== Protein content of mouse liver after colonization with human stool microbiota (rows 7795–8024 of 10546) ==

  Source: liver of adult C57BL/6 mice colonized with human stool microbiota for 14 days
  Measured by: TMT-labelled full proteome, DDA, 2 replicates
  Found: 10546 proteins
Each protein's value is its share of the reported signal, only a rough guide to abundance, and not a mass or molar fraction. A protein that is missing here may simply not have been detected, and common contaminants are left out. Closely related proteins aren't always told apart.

Upp2 [Q8CGR7]: 3.5 ppm; Ark2n [Q8BH50]: 3.5 ppm; Jund [P15066]: 3.5 ppm; Lpin3 [Q99PI4]: 3.5 ppm; Slc35a1 [Q61420]: 3.5 ppm; Sft2d3 [Q9CSV6]: 3.5 ppm; Dcun1d5 [Q9CXV9]: 3.5 ppm; Rsbn1l [D3Z0K6]: 3.5 ppm; Kcnh7 [Q9ER47]: 3.5 ppm; Ilrun [Q3TT38]: 3.5 ppm; Rnf169 [E9Q7F2]: 3.5 ppm; Lysmd3 [Q99LE3]: 3.5 ppm; Atosa [Q69ZK7]: 3.5 ppm; Sec14l3 [Q5SQ27]: 3.5 ppm; Dus2 [Q9D7B1]: 3.5 ppm; Micu2 [Q8CD10]: 3.5 ppm; Rhbdf2 [Q80WQ6]: 3.5 ppm; Parp16 [Q7TMM8]: 3.5 ppm; Polr1f [Q78WZ7]: 3.5 ppm; 0610012G03Rik [A0A0J9YTR2]: 3.5 ppm; Mboat2 [Q8R3I2]: 3.5 ppm; Snx32 [Q80ZJ7]: 3.5 ppm; Cntn3 [Q07409]: 3.5 ppm.
Hivep2 [Q3UHF7]: 3.5 ppm; Tmem82 [Q8R115]: 3.5 ppm; Tmem242 [Q8VCR3]: 3.4 ppm; Tspyl4 [Q8VD63]: 3.4 ppm; Atg101 [Q9D8Z6]: 3.4 ppm; Taf11 [Q99JX1]: 3.4 ppm; Mettl22 [Q8R1C6]: 3.4 ppm; Bace1 [P56818]: 3.4 ppm; Xylt2 [Q9EPL0]: 3.4 ppm; Irf5 [P56477]: 3.4 ppm; Abraxas1 [Q8BPZ8]: 3.4 ppm; Med25 [Q8VCB2]: 3.4 ppm; Naa80 [Q9R123]: 3.4 ppm; Pomgnt2 [Q8BW41]: 3.4 ppm; Pigq [Q9QYT7]: 3.4 ppm; Timm22 [Q9CQ85]: 3.4 ppm; Nell2 [Q61220]: 3.4 ppm; Prpf40b [Q80W14]: 3.4 ppm; Cuedc2 [Q9CXX9]: 3.4 ppm; Kcnip2 [Q9JJ69]: 3.4 ppm; Jmjd7 [P0C872]: 3.4 ppm; Unc93b1 [Q8VCW4]: 3.4 ppm; Nfat5 [Q9WV30]: 3.4 ppm.
Nr1h3 [Q9Z0Y9]: 3.4 ppm; Slc45a1 [Q8BIV7]: 3.4 ppm; Cdk5r1 [P61809]: 3.4 ppm; Nhlrc1 [Q8BR37]: 3.4 ppm; Slc25a29 [Q8BL03]: 3.4 ppm; Slc39a9 [Q8BFU1]: 3.4 ppm; Stard3nl [Q9DCI3]: 3.4 ppm; Wdr74 [Q8VCG3]: 3.4 ppm; Mad2l1bp [Q9DCX1]: 3.4 ppm; Neu3 [Q9JMH7]: 3.4 ppm; Cckar [O08786]: 3.4 ppm; Syne3 [Q4FZC9]: 3.4 ppm; Pip4p1 [Q3TWL2]: 3.4 ppm; Antxr2 [Q6DFX2]: 3.4 ppm; Fbh1 [Q8K2I9]: 3.4 ppm; Ppp1r16a [Q923M0]: 3.4 ppm; Spryd3 [E9Q9B3]: 3.4 ppm; Twnk [Q8CIW5]: 3.4 ppm; Tfcp2 [Q9ERA0]: 3.4 ppm; Mthfd2 [P18155]: 3.4 ppm; Xaf1 [Q5NBU8]: 3.4 ppm; Fblim1 [Q71FD7]: 3.4 ppm; Maz [P56671]: 3.4 ppm.
Fcho1 [Q8K285]: 3.4 ppm; Pdgfra [P26618]: 3.3 ppm; Pik3cd [O35904]: 3.3 ppm; Slc5a6 [Q5U4D8]: 3.3 ppm; Ints14 [Q8R3P6]: 3.3 ppm; Ephb3 [P54754]: 3.3 ppm; Dcx [O88809]: 3.3 ppm; Cd9 [P40240]: 3.3 ppm; Ankrd16 [A2AS55]: 3.3 ppm; Cldnd1 [Q9CQX5]: 3.3 ppm; Acp5 [Q05117]: 3.3 ppm; Usf1 [Q61069]: 3.3 ppm; Kcnj11 [Q61743]: 3.3 ppm; Utp23 [Q9CX11]: 3.3 ppm; Rnf126 [Q91YL2]: 3.3 ppm; Rab28 [Q99KL7]: 3.3 ppm; Kcnq3 [Q8K3F6]: 3.3 ppm; Gpr165 [Q3V3A3]: 3.3 ppm; Pde7a [P70453]: 3.3 ppm; Nacc1 [Q7TSZ8]: 3.3 ppm; Vsig4 [F6TUL9]: 3.3 ppm; Dpcd [Q8BPA8]: 3.3 ppm; Slc6a15 [Q8BG16]: 3.3 ppm.
Tmem63a [Q91YT8]: 3.3 ppm; Mmachc [Q9CZD0]: 3.3 ppm; Etfbkmt [Q80ZM3]: 3.3 ppm; Tada1 [Q99LM9]: 3.3 ppm; Dusp9 [Q7TNL7]: 3.3 ppm; Mrps18c [Q8R2L5]: 3.3 ppm; Glra1 [Q64018]: 3.3 ppm; Foxg1 [Q60987]: 3.3 ppm; Slc25a14 [Q9Z2B2]: 3.3 ppm; Rgs3 [Q9DC04]: 3.3 ppm; Ssx2ip [Q8VC66]: 3.3 ppm; Treml1 [Q8K558]: 3.3 ppm; Cbll1 [Q9JIY2]: 3.3 ppm; Elac1 [Q8VEB6]: 3.3 ppm; Adgre1 [Q61549]: 3.3 ppm; Mfsd10 [Q9D2V8]: 3.3 ppm; Alkbh6 [Q8K2U2]: 3.3 ppm; Kirrel1 [Q80W68]: 3.3 ppm; Trmt11 [Q9CWH5]: 3.3 ppm; Rhof [Q8BYP3]: 3.3 ppm; Haus1 [Q8BHX1]: 3.3 ppm; C1d [O35473]: 3.3 ppm; Mideas [E9Q2I4]: 3.3 ppm.
Stmn2 [P55821]: 3.2 ppm; Map3k13 [Q1HKZ5]: 3.2 ppm; Ttc32 [Q9DAC7]: 3.2 ppm; Adcyap1 [O70176]: 3.2 ppm; Ypel5 [P62700]: 3.2 ppm; B3gat3 [P58158]: 3.2 ppm; Dgke [Q9R1C6]: 3.2 ppm; Tac1 [P41539]: 3.2 ppm; Pcolce [Q61398]: 3.2 ppm; Ephb6 [O08644]: 3.2 ppm; Cry1 [P97784]: 3.2 ppm; Ccnl2 [Q9JJA7]: 3.2 ppm; Foxk2 [Q3UCQ1]: 3.2 ppm; Mcpt4 [P21812]: 3.2 ppm; Ttll1 [Q91V51]: 3.2 ppm; Spink1 [P09036]: 3.2 ppm; Adgre5 [Q9Z0M6]: 3.2 ppm; Lmbrd1 [Q8K0B2]: 3.2 ppm; Radil [Q69Z89]: 3.2 ppm; Fam219b [Q14DQ1]: 3.2 ppm; Synj2 [Q9D2G5]: 3.2 ppm; Rundc3b [Q6PDC0]: 3.2 ppm; Q8R3Y5 (Uncharacterized protein C19orf47 homolog): 3.2 ppm.
Mfsd6 [Q8CBH5]: 3.2 ppm; Fhl3 [Q9R059]: 3.2 ppm; Ripk2 [P58801]: 3.2 ppm; Bbs4 [Q8C1Z7]: 3.2 ppm; Mapk8ip1 [Q9WVI9]: 3.2 ppm; Ercc6 [F8VPZ5]: 3.2 ppm; Tra2a [Q6PFR5]: 3.2 ppm; Slc6a8 [Q8VBW1]: 3.2 ppm; Vmac [Q8BP01]: 3.2 ppm; Ddx55 [Q6ZPL9]: 3.2 ppm; Phc2 [Q9QWH1]: 3.2 ppm; Dgat2 [Q9DCV3]: 3.2 ppm; Atp4a [Q64436]: 3.2 ppm; Azi2 [Q9QYP6]: 3.2 ppm; Tmem132a [Q922P8]: 3.2 ppm; Mxra8 [Q9DBV4]: 3.2 ppm; Sde2 [Q8K1J5]: 3.2 ppm; Lgi4 [Q8K1S1]: 3.2 ppm; Cdc26 [Q99JP4]: 3.2 ppm; Prpf38a [Q4FK66]: 3.2 ppm; Lyrm9 [Q3UN90]: 3.2 ppm; Cptp [Q8BS40]: 3.2 ppm; Tlcd1 [Q99JT6]: 3.2 ppm.
Lrrc3 [P59034]: 3.2 ppm; Mfap3l [Q9D3X9]: 3.2 ppm; Fntb [Q8K2I1]: 3.2 ppm; Aplf [Q9D842]: 3.2 ppm; Ldb3 [Q9JKS4]: 3.1 ppm; Rnf112 [Q96DY5]: 3.1 ppm; Taf6l [Q8R2K4]: 3.1 ppm; Prr12 [E9PYL2]: 3.1 ppm; Mllt3 [A2AM29]: 3.1 ppm; Tbc1d9 [Q3UYK3]: 3.1 ppm; Mid1 [O70583]: 3.1 ppm; Daxx [O35613]: 3.1 ppm; Pag1 [Q3U1F9]: 3.1 ppm; Tcaf2 [Q921K8]: 3.1 ppm; Dqx1 [Q924H9]: 3.1 ppm; Dmac2 [Q9D7K5]: 3.1 ppm; Usp22 [Q5DU02]: 3.1 ppm; Fstl1 [Q62356]: 3.1 ppm; Gimap5 [Q8BWF2]: 3.1 ppm; Atg13 [Q91YI1]: 3.1 ppm; Chchd1 [Q9CQA6]: 3.1 ppm; Gatc [Q8CBY0]: 3.1 ppm; Efemp1 [Q8BPB5]: 3.1 ppm.
Kcnh5 [Q920E3]: 3.1 ppm; Pop7 [Q9DCH2]: 3.1 ppm; Cdk5r2 [O35926]: 3.1 ppm; Q8R092 (Protein C1orf43 homolog): 3.1 ppm; Pou2f1 [P25425]: 3.1 ppm; Gnptab [Q69ZN6]: 3.1 ppm; Rasgrp1 [Q9Z1S3]: 3.1 ppm; Usp13 [Q5BKP2]: 3.1 ppm; Igkv12-44 [A0A140T8M2]: 3.1 ppm; Rabl2 [E9Q9D5]: 3.1 ppm; Fbll1 [Q80WS3]: 3.1 ppm; Smarcad1 [Q04692]: 3.1 ppm; Pinx1 [Q9CZX5]: 3.1 ppm; Tnfaip1 [O70479]: 3.1 ppm; Cers5 [Q9D6K9]: 3.1 ppm; Hemk2 [Q6SKR2]: 3.1 ppm; Gfod2 [Q9CYH5]: 3.1 ppm; Fhip2b [Q80YR2]: 3.1 ppm; Nradd [Q8CJ26]: 3.1 ppm; Smim7 [Q5RKS2]: 3.1 ppm; Myh2 [G3UW82]: 3.1 ppm; Kcna6 [Q61923]: 3.1 ppm; Rnf170 [Q8CBG9]: 3.1 ppm.
Rbm15b [Q6PHZ5]: 3.1 ppm; Ube2g2 [P60605]: 3.1 ppm; Shf [Q8CG80]: 3.1 ppm; Itpk1 [Q8BYN3]: 3.1 ppm; Amotl2 [Q8K371]: 3.1 ppm; Timm23 [Q9WTQ8]: 3 ppm; Sgf29 [Q9DA08]: 3 ppm; Dph7 [Q9CYU6]: 3 ppm; Wdr12 [Q9JJA4]: 3 ppm; Sdc3 [Q64519]: 3 ppm; Tsc22d3 [Q9Z2S7]: 3 ppm; Cacnb2 [Q8CC27]: 3 ppm; Acot3 [Q9QYR7]: 3 ppm; Ltv1 [Q6NSQ7]: 3 ppm; Dhx33 [Q80VY9]: 3 ppm; Mef2d [Q63943]: 3 ppm; Kirrel3 [Q8BR86]: 3 ppm; Trnau1ap [Q80VC6]: 3 ppm; Unc79 [Q0KK59]: 3 ppm; Llph [Q9D945]: 3 ppm; Colec11 [Q3SXB8]: 3 ppm; Myt1l [P97500]: 3 ppm; Tpbg [Q9Z0L0]: 3 ppm.